Ewsr1, RNA-binding protein EWS in Rattus norvegicus

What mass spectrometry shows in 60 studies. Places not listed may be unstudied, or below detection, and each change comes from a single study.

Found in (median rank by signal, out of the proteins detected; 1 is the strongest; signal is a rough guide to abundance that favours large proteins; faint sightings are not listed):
  atrial cardiomyocytes: #160 of 4400 (1 study)
  heart primordium: #460 of 7200 (1 study)
  cultured neuronal cells: #440 of 6300 (1 study)
  primitive heart tube: #590 of 7100 (1 study)
  testis: #510 of 4400 (2 studies, 410 to 600)
  lung: #700 of 7600 (2 studies, 400 to 1000)
  R28 cells: #540 of 4200 (1 study)
  NR8383 cells: #760 of 6000 (1 study)
  ependymal cells: #370 of 1100 (1 study)
  bone marrow mesenchymal stromal cells: #940 of 7300 (1 study)
  PC12 cells: #700 of 3700 (2 studies, 550 to 850)
  submandibular gland: #870 of 4700 (1 study)
  astrocytes: #810 of 3700 (1 study)
  INS-1E cells: #1100 of 6300 (2 studies, 730 to 1500)
  cerebral cortex: #980 of 3900 (1 study)
  cerebellum molecular layer: #1200 of 5100 (1 study)
  INS-1 cells: #1100 of 5000 (1 study)
  ovary: #860 of 2400 (1 study)
  kidney: #1400 of 6200 (4 studies, 1200 to 1500)
  neurointermediate lobe of pituitary: #1600 of 7000 (1 study)
  frontal cortex: #1500 of 5800 (2 studies, 860 to 2100)
  trigeminal ganglion: #1400 of 4800 (1 study)
  cortical neurons: #1200 of 3300 (2 studies, 1100 to 1300)
  cardiomyocytes: #1300 of 4000 (3 studies, 380 to 1800)
  skeletal muscle: #1300 of 3400 (1 study)
  glomerulus: #1700 of 6200 (1 study)
  cardiac fibroblasts: #1200 of 2800 (1 study)
  RCS cells: #1400 of 3400 (1 study)
  nucleus accumbens: #1900 of 5900 (2 studies, 1700 to 2000)
  medial amygdala: #1700 of 4500 (1 study)
  oligodendrocyte precursor cells: #1500 of 3400 (1 study)
  hippocampus: #1900 of 5200 (6 studies, 1300 to 3900)
  cerebellar white matter: #1900 of 4900 (1 study)
  kidney tubules: #2200 of 5900 (1 study)
  liver: #1700 of 3500 (6 studies, 1400 to 2000)
  heart left ventricle: #1600 of 3000 (2 studies, 1200 to 2000)
  heart: #2000 of 4300 (6 studies, 910 to 2900)
  brain: #2100 of 3900 (3 studies, 1700 to 2300)
  medial prefrontal cortex: #2300 of 4500 (1 study)
  neocortex: #2100 of 3300 (1 study)
  left atrium: #3100 of 5600 (1 study)
  spinal cord: #3400 of 6700 (2 studies, 3000 to 3700)
  right atrium: #3300 of 5700 (1 study)
  right ventricle: #3400 of 5300 (1 study)
  left ventricle: #3500 of 5400 (1 study)

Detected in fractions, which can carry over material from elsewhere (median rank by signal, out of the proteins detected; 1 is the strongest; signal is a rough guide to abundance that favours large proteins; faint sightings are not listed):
  INS-1E cells, membranes: #310 of 9300 (1 study)
  liver, microsomes: #280 of 5400 (1 study)
  cultured neuronal cells, culture medium: #280 of 2900 (1 study)
  INS-1E cells, nucleus: #750 of 9300 (1 study)
  L6 myoblasts, membranes: #800 of 6200 (1 study)
  INS-1E cells, cytoplasm: #1900 of 6800 (1 study)

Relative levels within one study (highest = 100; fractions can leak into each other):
  testis 100, lung 35, kidney 29, skeletal muscle 24
  fractions of INS-1E cells: membranes 100, nucleus 60, whole 38, cytoplasm 13

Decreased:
  membrane-enriched fraction of rat L6 myoblast cell line differentiated into myotubes; 3 days of differentiation vs undifferentiated myoblasts: 1.6x (n=3)
  membrane-enriched fraction of rat L6 myoblast cell line differentiated into myotubes; 7-day myotubes vs undifferentiated myoblasts: 1.8x (n=3)
  liver microsomal fraction of adult male Wistar rats; morphine (10 mg/kg daily, 10 days) vs saline control: 1.8x (n=3)
  lung tissue of rats; 3 h after oleic acid vs before treatment: 1.6x (n=3)

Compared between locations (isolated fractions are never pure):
  Rattus norvegicus INS-1E cells; cytoplasm vs total lysate: 4x lower (n=3)
  Rattus norvegicus INS-1E cells; membrane fraction vs total lysate: 2.2x higher (n=3)
  Rattus norvegicus; testis vs kidney: 3.5x higher (n=4)
  Rattus norvegicus; testis vs liver: 3x higher (n=3)